# SCO1612 (Aldehyde dehydrogenase) in Streptomyces coelicolor

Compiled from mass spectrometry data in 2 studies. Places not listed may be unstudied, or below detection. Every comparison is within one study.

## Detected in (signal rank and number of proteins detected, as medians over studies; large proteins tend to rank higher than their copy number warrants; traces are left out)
- cultured cells  rank 820 of 1900 (2 studies, 820 to 830)

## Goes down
- strain 2H1I vs wild type, in Streptomyces coelicolor colonies grown on SFM agar: 3.3-fold (n=3)
- strain 9H1A vs wild type, in Streptomyces coelicolor colonies grown on SFM agar: 4-fold (n=3)